## Aedes aegypti 5576100 26S proteasome non-ATPase regulatory subunit 8

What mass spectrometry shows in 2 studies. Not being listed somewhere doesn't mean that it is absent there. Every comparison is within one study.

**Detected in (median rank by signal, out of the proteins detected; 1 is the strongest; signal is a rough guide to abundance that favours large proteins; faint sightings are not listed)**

- Aag-2 cells (Aedes aegypti with Chikungunya virus)	#630 of 1300 (1 study)
- Aag-2 cells	#710 of 1400 (1 study)
- embryo (Aedes aegypti with Wolbachia pipientis)	#690 of 1000 (1 study)